**psmb7 (Proteasome subunit beta) in Danio rerio [A0A8M9PQK9]**

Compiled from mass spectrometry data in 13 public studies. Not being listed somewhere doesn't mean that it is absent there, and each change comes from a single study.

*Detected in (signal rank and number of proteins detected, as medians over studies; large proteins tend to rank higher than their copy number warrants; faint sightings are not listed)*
- gut [rank 170 of 480 (1 study)]
- embryo [rank 630 of 5700 (2 studies, 440 to 810)]
- sperm [rank 570 of 4700 (1 study)]
- endothelial cells [rank 580 of 2000 (1 study)]
- liver [rank 1000 of 5200 (1 study)]
- larva [rank 1200 of 6000 (1 study)]
- atrium [rank 1100 of 5300 (1 study)]
- ventricle [rank 1100 of 5000 (1 study)]
- heart atrium [rank 440 of 830 (1 study)]
- PAC2 cells [rank 1400 of 6400 (1 study)]
- larval trunk [rank 1800 of 5700 (1 study)]

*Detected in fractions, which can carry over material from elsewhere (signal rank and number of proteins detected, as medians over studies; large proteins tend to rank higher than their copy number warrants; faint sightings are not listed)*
- lens, cortex [rank 440 of 1600 (1 study)]

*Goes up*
- bbs1 knockout vs wild type [whole eyes of adult zebrafish]: 6.9× (n=4)